**Dihydrolipoyllysine-residue acetyltransferase (muc), Drosophila melanogaster**

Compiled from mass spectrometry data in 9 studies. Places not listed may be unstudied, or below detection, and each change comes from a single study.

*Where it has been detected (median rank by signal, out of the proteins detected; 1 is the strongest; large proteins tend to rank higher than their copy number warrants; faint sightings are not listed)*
* whole body [rank 56 of 4300 (2 studies, 51 to 61)]
* flight muscle [rank 50 of 2200 (1 study)]
* larva [rank 150 of 5000 (1 study)]
* prepupa [rank 180 of 6900 (1 study)]
* midgut [rank 320 of 1400 (2 studies, 190 to 440)]
* trachea [rank 470 of 700 (1 study)]

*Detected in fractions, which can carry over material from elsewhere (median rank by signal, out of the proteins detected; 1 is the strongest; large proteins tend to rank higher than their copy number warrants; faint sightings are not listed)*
* brain, mitochondria [rank 160 of 2000 (1 study)]
* L2-4 cells, final pellet [rank 540 of 3300 (1 study)]
* L2-4 cells, soluble nuclear extract [rank 830 of 3800 (1 study)]
* L2-4 cells, membranes [rank 860 of 3900 (1 study)]
* L2-4 cells, chromatin [rank 850 of 3400 (1 study)]

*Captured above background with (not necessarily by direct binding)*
* anti-RPII215 IP vs control IgG IP, untreated cells — immunoprecipitates from Drosophila melanogaster S2 cells — 12x (n=6)
* anti-RPII215 IP from UV-irradiated cells vs control IgG IP — immunoprecipitates from Drosophila melanogaster S2 cells — 3.9x (n=6)